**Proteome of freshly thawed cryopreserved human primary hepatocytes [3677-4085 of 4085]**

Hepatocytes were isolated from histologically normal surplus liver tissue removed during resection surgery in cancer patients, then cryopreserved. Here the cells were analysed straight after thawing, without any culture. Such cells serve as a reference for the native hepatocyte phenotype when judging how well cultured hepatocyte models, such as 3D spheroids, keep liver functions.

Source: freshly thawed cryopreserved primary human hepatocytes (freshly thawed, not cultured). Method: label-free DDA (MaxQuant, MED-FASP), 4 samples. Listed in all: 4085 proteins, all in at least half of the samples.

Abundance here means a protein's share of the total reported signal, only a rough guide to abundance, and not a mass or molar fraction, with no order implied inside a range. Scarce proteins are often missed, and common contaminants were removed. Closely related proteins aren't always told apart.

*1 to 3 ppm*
- ABHD2
- ABLIM1
- ARHGAP17
- ATRN
- BACC1
- BNIP3
- CDKN2AIP
- CHM
- CHMP4A
- CLPTM1L
- CLRN3
- CMC2
- COG5
- COX18
- CRNKL1
- CTSC
- CWC15
- DAG1
- DDX47
- DDX54
- DICER1
- DNAJC10
- DOCK1
- EPS15L1
- EPS8
- ERCC5
- FIBP
- FSCN1
- GATAD2B
- GBA2
- GGA1
- GPRC5C
- GRSF1
- GRWD1
- HABP2
- HEATR5A
- HEPACAM
- HIP1
- HMGB2
- IK
- INTS3
- INTS5
- IQGAP1
- IRF2BP1
- KLKB1
- LAS1L
- LPIN2
- LRRFIP2
- LYZ
- MAN1B1
- MEST
- MET
- MFAP1
- MKKS
- MRPL22
- MRPL50
- MTO1
- MYO19
- NAA30
- NFIA/NFIX
- NFKBIB
- NOLC1
- NUP35
- NUP62
- PAPOLA
- PARL
- PEX26
- PGGT1B
- PIK3R1
- PIK3R4
- PIP4K2C
- PLEK2
- PPP1R12C
- PPP2CA
- PPP4C
- PRKAG2
- PROS1
- PRPF3
- RBM27
- RFT1
- RMC1
- ROCK1
- RPP30
- S100A8
- SCRN3
- SF3B5
- SGTA
- SLC3A2
- SMARCA2
- SPAG7
- STRN
- TBC1D13
- TBC1D2
- TBCB
- TCIRG1
- TPCN2
- TPRG1L
- TREX1
- TRIM47
- TRIR
- TTC1
- TTC9C
- TUBG2/TUBG1
- UBAC2
- UBE2G1
- UBR2
- UBXN6
- USP19
- USP8
- VAMP7
- WDR24
- WDR48
- YAP1
- ZNF428
- ZSWIM8

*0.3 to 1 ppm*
- ACSS1
- ADD3
- AFG2B
- AGRN
- AHCTF1
- AIFM2
- AKAP8
- ALG13
- ANXA1
- APBB1IP
- APOL1
- APTX
- ARPIN
- ARPP19
- ARRDC1
- ATE1
- ATP2C1
- ATP7B
- BABAM1
- BCCIP
- BMS1
- BPNT2
- BSCL2
- BUD31
- C17orf75
- C2CD5
- CADM1
- CARMIL1
- CASP7
- CD44
- CDC34
- CDC73
- CERS6
- CHMP2B
- CKAP5
- CLN3
- CMC4
- CMPK2
- CNOT6L
- COA5
- COG3
- CPSF2
- CTBS
- CTDP1
- CTIF
- CTPS1
- CTSG
- CYBB
- DAGLB
- DCTD
- DDX24
- DDX39A
- DDX56
- DNAAF5
- DNAJB12
- DNAJB6
- DNAJC16
- DTD1
- DTNB
- DYNLT1
- EEF1AKMT4/EEF1AKMT4-ECE2
- ELOVL2
- ELP5
- EMG1
- ETNPPL
- EXOC3
- EXOC5
- EXOSC2
- FADS1
- FAM213B
- FAS
- FBXO6
- FCHO2
- FKBP9
- FLNA
- FRK
- FTSJ3
- FYTTD1
- GABPA
- GCFC2
- GDPGP1
- GFM2
- GGT5
- GID8
- GOLGA4
- GPAT4
- GRN
- GSTM2
- GTPBP1
- GUK1
- H1-1
- HS3ST3A1/HS3ST3B1
- HYDIN
- IBTK
- IFIT2
- IFRD2
- IFT27
- IGFBP2
- IMP3
- INPP1
- INTS10
- INTS4
- IPO13
- IPO8
- ISCU
- ITM2B
- KRT19
- LGALS8
- LIG3
- LIMA1
- LIMS2
- LIN7A
- LMBRD1
- LYAR
- LZTFL1
- MAB21L4
- MAN1A2
- MAPRE2
- MCM3AP
- MCM6
- MFGE8
- MICAL3
- MRE11
- MRPL21
- MRPL24
- MRPL41
- MRPL53
- MRPS21
- MRPS25
- MT1F
- MTFMT
- MYCBP
- MYO9B
- NCBP2AS2
- NDUFAF4
- NHP2
- NIFK
- NMD3
- NME6
- NMI
- NOP9
- NR3C1
- NSUN5
- NTMT1
- NUFIP2
- NUP214
- OAS2
- OASL
- OXR1
- PAOX
- PARP14
- PDCD4
- PDP1
- PEA15
- PELO
- PFDN2
- PHAF1
- PLBD2
- PLEKHA5
- PLPP6
- PLTP
- POLR1A
- POLR1C
- POLR2A
- POLR2J3/POLR2J2/POLR2J
- PPIC
- PPIH
- PPME1
- PPP1R13L
- PPP1R14B
- PPP1R3B
- PPP2R1B
- PPP2R5C
- PRKAA2
- PRKAB1
- PRPF38A
- PSMG2
- PTK2
- PTS
- QRSL1
- RAB20
- RAB29
- RAB33B
- RABEP2
- RALGAPA1
- RANBP3
- RBM22
- RELCH
- RFC1
- RFC3
- RICTOR
- RIOX1
- RPAP1
- RPE/RPEL1
- RXRB
- SAFB2
- SART1
- SCAF11
- SCAF4
- SDC2
- SDC4
- SERPINA11
- SERPINB8
- SETD7
- SH3BGRL
- SHROOM1
- SIL1
- SLC20A2
- SLC35B1
- SLC35C1
- SLC39A5
- SLC43A3
- SLC46A3
- SMARCD2
- SMPD1
- SMURF1
- SNAPIN
- SNTB2
- ST3GAL1
- STAG1
- STK24
- STK25
- STX17
- STXBP5
- SYBU
- SYNE3
- TARS3
- TAX1BP3
- TCF25
- TELO2
- TERF2IP
- THBS1
- THTPA
- TIMM21
- TMEM50B
- TNFAIP2
- TP53I3
- TPM4
- TPST2
- TRMT61B
- TUBGCP2
- TUT7
- UBE2G2
- UBE4B
- UBFD1
- UBLCP1
- URB2
- USP12/USP46
- VPS18
- VSIG8
- WDR37
- XAB2
- YBX3
- YIPF5
- ZC3H18

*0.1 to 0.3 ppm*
- ARFGEF1
- ARRB2
- C8B
- CAP2
- CNDP1
- DEPTOR
- DNAH8
- EMC8
- ERCC4
- EVI5
- FRYL
- HLA-B
- IGKV3D-20/IGKV3-20
- MAEA
- MALSU1
- MARCKS
- NCOA5
- NOS1AP
- OSBPL8
- PLOD2
- PRNP
- PXDC1
- SEMA4G
- SERPINA10
- SLC25A24
- SPOUT1
- SPPL2A
- SUMF1
- TAP1
- TBC1D20
- TIMM22
- TRAPPC12
- UACA
- UGT2B17
- UQCC2
- ZZEF1

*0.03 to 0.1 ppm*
- AKAP8L
- HERC6
- IFI44